Splicing factor 3A subunit 1 (sf3a1), Danio rerio [Q90X41]

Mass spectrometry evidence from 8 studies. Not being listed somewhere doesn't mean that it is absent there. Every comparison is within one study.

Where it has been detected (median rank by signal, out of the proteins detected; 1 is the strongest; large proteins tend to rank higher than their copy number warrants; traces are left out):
eye — no. 920 of 2700 (1 study)
embryo — no. 1300 of 3800 (1 study)
atrium — no. 1600 of 5300 (1 study)
PAC2 cells — no. 1800 of 6400 (1 study)
endothelial cells — no. 1000 of 2000 (1 study)
ventricle — no. 1700 of 5000 (1 study)
larval trunk — no. 2100 of 5700 (1 study)
liver — no. 2200 of 5200 (1 study)

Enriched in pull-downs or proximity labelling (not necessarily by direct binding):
AHA-labeled (4 mM, 48 h) vs unlabeled control, in BONCAT (DBCO-agarose click) pull-downs from whole zebrafish larvae: 18× (n=3)